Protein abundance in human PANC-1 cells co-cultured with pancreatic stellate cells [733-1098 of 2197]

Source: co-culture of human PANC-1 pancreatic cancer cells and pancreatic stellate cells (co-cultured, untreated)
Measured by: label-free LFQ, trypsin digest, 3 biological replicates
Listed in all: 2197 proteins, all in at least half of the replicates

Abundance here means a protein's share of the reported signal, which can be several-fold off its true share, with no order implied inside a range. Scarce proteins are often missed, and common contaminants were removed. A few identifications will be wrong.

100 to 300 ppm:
AAMDC [Q9H7C9]; ABCE1 [P61221]; ABCF2 [Q9UG63]; ABHD14B [Q96IU4]; ACAA2 [P42765]; ADA [P00813]; ADD1 [P35611]; ADI1 [Q9BV57]; ADIRF [Q15847]; ADK [P55263]; ADRM1 [Q16186]; ADSS2 [P30520]; AGR2 [O95994]; AHSA1 [O95433]; AIP [O00170]; AK6 [Q9Y3D8]; AKR1A1 [P14550]; AKR1B1 [P15121]; AKR7A2 [O43488]; AKT2 [P31751]; ALDH18A1 [P54886]; ALDH1A3 [P47895]; ALDH1B1 [P30837].
ALDH9A1 [P49189]; ANLN [Q9NQW6]; AP2M1 [Q96CW1]; API5 [Q9BZZ5]; ARHGAP17 [Q68EM7]; ARPC5L [Q9BPX5]; ATP5F1EP2/ATP5F1E [Q5VTU8]; ATP6V1G1 [O75348]; BAIAP2 [Q9UQB8]; BAIAP2L1 [Q9UHR4]; BCAP31 [P51572]; BCCIP [Q9P287]; BID [P55957]; BPNT1 [O95861]; BRK1 [Q8WUW1]; BUB3 [O43684]; BUD31 [P41223]; C1orf198 [Q9H425]; CAMK2D [Q13557]; CAP2 [P40123]; CAPN1 [P07384]; CAPNS1 [P04632]; CAT [P04040].
CBFB [Q13951]; CCN2 [P29279]; CCS [O14618]; CELF1 [Q92879]; CHCHD2/CHCHD2P9 [Q9Y6H1]; CHMP2A [O43633]; CHMP2B [Q9UQN3]; CHMP5 [Q9NZZ3]; CIRBP [Q14011]; CKAP5 [Q14008]; CKS1B [P61024]; CKS2 [P33552]; CLIP1 [P30622]; CLNS1A [P54105]; COPA [P53621]; COPB2 [P35606]; COPG1 [Q9Y678]; COX5B [P10606]; CPNE3 [O75131]; CPSF6 [Q16630]; CRYAB [P02511]; CRYZ [Q08257]; CSNK2B [P67870].
CSTB [P04080]; CTNNA1 [P35221]; CTSC [P53634]; CTSZ [Q9UBR2]; CUL1 [Q13616]; CYRIB [Q9NUQ9]; CZIB [Q9NWV4]; DAP [P51397]; DARS1 [P14868]; DBI [P07108]; DCTD [P32321]; DCTN1 [Q14203]; DCTN3 [O75935]; DDAH2 [O95865]; DDB1 [Q16531]; DDX21 [Q9NR30]; DDX39A [O00148]; DDX3X [O00571]; DDX46 [Q7L014]; DDX5 [P17844]; DDX6 [P26196]; DEK [P35659]; DFFA [O00273].
DHX15 [O43143]; DIAPH1 [O60610]; DNAJA1 [P31689]; DNAJA2 [O60884]; DNAJB1 [P25685]; DNPH1 [O43598]; ECI1 [P42126]; EEF1E1 [O43324]; EHD4 [Q9H223]; EIF2A [Q9BY44]; EIF3F [O00303]; EIF3M [Q7L2H7]; EML4 [Q9HC35]; ENAH [Q8N8S7]; ERH [P84090]; ERP44 [Q9BS26]; ETF1 [P62495]; FAM114A1 [Q8IWE2]; FAM98B [Q52LJ0]; FBLIM1 [Q8WUP2]; FDX1 [P10109]; FHL1 [Q13642]; FN3KRP [Q9HA64].
FSTL1 [Q12841]; FTH1 [P02794]; FTL [P02792]; GATD3 [P0DPI2]; GBE1 [Q04446]; GCLM [P48507]; GFPT1 [Q06210]; GGCT [O75223]; GLS [O94925]; GMFB [P60983]; GNS [P15586]; GRB2 [P62993]; GRN [P28799]; GSR [P00390]; H2AZ2/H2AZ1 [Q71UI9]; H2BC21 [Q16778]; HADH [Q16836]; HAGH [Q16775]; HDAC1 [Q13547]; HEXB [P07686]; HGS [O14964]; HIBADH [P31937]; HINT2 [Q9BX68].
HMGCS1 [Q01581]; HMGN3 [Q15651]; HMGN4 [O00479]; HNRNPC [P07910]; HNRNPH2 [P55795]; HNRNPUL1 [Q9BUJ2]; HTATSF1 [O43719]; IDE [P14735]; IDH3A [P50213]; IDH3B [O43837]; IGBP1 [P78318]; IGF2BP3 [O00425]; IGFBP7 [Q16270]; IL18 [Q14116]; ILF2 [Q12905]; ISYNA1 [Q9NPH2]; ITPA [Q9BY32]; KARS1 [Q15046]; KLC1 [Q07866]; KPNA1/KPNA5 [P52294]; KPNA4 [O00629]; KTN1 [Q86UP2]; LAMC1 [P11047].
LARS1 [Q9P2J5]; LGALS3 [P17931]; LIMS1 [P48059]; LRPAP1 [P30533]; LSM2 [Q9Y333]; LSM3 [P62310]; LSM4 [Q9Y4Z0]; LSM7 [Q9UK45]; LTA4H [P09960]; MAP2K1 [Q02750]; MAPK1 [P28482]; MARCKS [P29966]; MATR3 [P43243]; MCM4 [P33991]; MCM6 [Q14566]; ME1 [P48163]; MIX23 [Q4VC31]; MRE11 [P49959]; MTHFD2 [P13995]; MYH14 [Q7Z406]; MYO6 [Q9UM54]; NAA15 [Q9BXJ9]; NAE1 [Q13564].
NAMPT [P43490]; NANS [Q9NR45]; NMT1 [P30419]; NPC2 [P61916]; NPLOC4 [Q8TAT6]; NPM3 [O75607]; NQO1 [P15559]; NSF [P46459]; NSUN2 [Q08J23]; NUDCD2 [Q8WVJ2]; NUDT2 [P50583]; NUDT21 [O43809]; NUDT5 [Q9UKK9]; OAT [P04181]; OTUB1 [Q96FW1]; P4HA2 [O15460]; PACSIN2 [Q9UNF0]; PAFAH1B1 [P43034]; PAFAH1B3 [Q15102]; PAK4 [O96013]; PALLD [Q8WX93]; PALM2AKAP2 [Q9Y2D5]; PAPSS2 [O95340].
PAWR [Q96IZ0]; PBDC1 [Q9BVG4]; PCYT1A [P49585]; PDCD10 [Q9BUL8]; PDLIM2 [Q96JY6]; PEPD [P12955]; PFDN4 [Q9NQP4]; PGLS [O95336]; PGM3 [O95394]; PGP [A6NDG6]; PHF5A [Q7RTV0]; PHF6 [Q8IWS0]; PHGDH [O43175]; PIN4 [Q9Y237]; PITPNA [Q00169]; PLS1 [Q14651]; PMM2 [O15305]; PNPT1 [Q8TCS8]; POFUT1 [Q9H488]; POLD2 [P49005]; POLR2E [P19388]; PPIC [P45877]; PPIH [O43447].
PPME1 [Q9Y570]; PPP1CA/PPP1CC [P62136]; PPP1R11 [O60927]; PPP1R14B/PPP1R14C [Q96C90]; PPP1R2/PPP1R2B [P41236]; PPP1R7 [Q15435]; PPP5C [P53041]; PPT1 [P50897]; PRKAR2A [P13861]; PRKCA [P17252]; PRMT5 [O14744]; PRPF19 [Q9UMS4]; PRRC2C [Q9Y520]; PSMB5 [P28074]; PSMD12 [O00232]; PSMD3 [O43242]; PSMD7 [P51665]; PSMD9 [O00233]; PTGR1 [Q14914]; PUF60 [Q9UHX1]; PYCR1 [P32322]; PYM1 [Q9BRP8]; RAB1A [P62820].
RAB7A [P51149]; RAC1/RAC3/RAC2 [P63000]; RANBP2 [P49792]; RAP1B/RAP1BL/RAP1A [P61224]; RBBP4 [Q09028]; RBM14 [Q96PK6]; RBM4/RBM4B [Q9BWF3]; RBM8A [Q9Y5S9]; RBMS1 [P29558]; RBX1 [P62877]; RCC1 [P18754]; RCC2 [Q9P258]; RECQL [P46063]; RELA [Q04206]; RHEB [Q15382]; RHOC [P08134]; RHPN2 [Q8IUC4]; RNF213 [Q63HN8]; RO60 [P10155]; ROCK2 [O75116]; RPA1 [P27694]; RPA3 [P35244]; RPE [Q96AT9].
RPL11 [P62913]; RPL13 [P26373]; RPL23 [P62829]; RPL23A [P62750]; RPL24 [P83731]; RPL27 [P61353]; RPL27A [P46776]; RPL29 [P47914]; RPL30 [P62888]; RPL35 [P42766]; RPL35A [P18077]; RPL5 [P46777]; RPL7A [P62424]; RPL8 [P62917]; RPL9 [P32969]; RPLP0/RPLP0P6 [P05388]; RPLP1 [P05386]; RPS15A [P62244]; RPS16 [P62249]; RPS29 [P62273]; RPS3 [P23396]; RPS4X [P62701]; RPS5 [P46782].
RRM1 [P23921]; RRM2 [P31350]; RTRAF [Q9Y224]; S100A13 [Q99584]; SEC23IP [Q9Y6Y8]; SEPTIN10 [Q9P0V9]; SERPINB1 [P30740]; SERPINB2 [P05120]; SF3A1 [Q15459]; SF3A3 [Q12874]; SF3B2 [Q13435]; SF3B3 [Q15393]; SH3BGRL [O75368]; SH3GL1 [Q99961]; SH3GLB1 [Q9Y371]; SHTN1 [A0MZ66]; SLK [Q9H2G2]; SMARCE1 [Q969G3]; SMC1A [Q14683]; SMNDC1 [O75940]; SNRPF [P62306]; SNX2 [O60749]; SNX3 [O60493].
SNX6 [Q9UNH7]; SORD [Q00796]; SPAG9 [O60271]; SPARC [P09486]; SRA1 [Q9HD15]; SRM [P19623]; SRRT [Q9BXP5]; STAT1 [P42224]; SUCLG2 [Q96I99]; SUMF2 [Q8NBJ7]; SUPT4H1 [P63272]; SUPT5H [O00267]; TARDBP [Q13148]; TCEAL3/TCEAL5/TCEAL6 [Q969E4]; TCOF1 [Q13428]; TES [Q9UGI8]; THY1 [P04216]; THYN1 [Q9P016]; TIAL1 [Q01085]; TIMM8A [O60220]; TMPO [P42166]; TNS3 [Q68CZ2]; TOLLIP [Q9H0E2].
TOMM34 [Q15785]; TPP1 [O14773]; TPR [P12270]; TRIM25 [Q14258]; TRIP6 [Q15654]; TRIR [Q9BQ61]; TRMT112 [Q9UI30]; TSN [Q15631]; TTN [Q8WZ42]; TWF1 [Q12792]; TWF2 [Q6IBS0]; UBAP2L [Q14157]; UBE2K [P61086]; UBXN1 [Q04323]; VPS35 [Q96QK1]; VPS4B [O75351]; VTA1 [Q9NP79]; XPO1 [O14980]; ZC3H15 [Q8WU90]; ZNF207 [O43670]; ZPR1 [O75312].